## Thioredoxin like 1 (TXNL1), Macaca fascicularis

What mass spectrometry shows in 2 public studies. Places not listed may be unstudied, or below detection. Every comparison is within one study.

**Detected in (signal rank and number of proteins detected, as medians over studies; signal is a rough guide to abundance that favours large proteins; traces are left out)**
- spinal cord	no. 290 of 5200 (1 study)
- cerebral cortex	no. 520 of 5300 (1 study)

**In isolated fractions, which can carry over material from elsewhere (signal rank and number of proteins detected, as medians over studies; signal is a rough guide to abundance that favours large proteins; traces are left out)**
- cerebral cortex, synaptosomes	no. 420 of 7900 (1 study)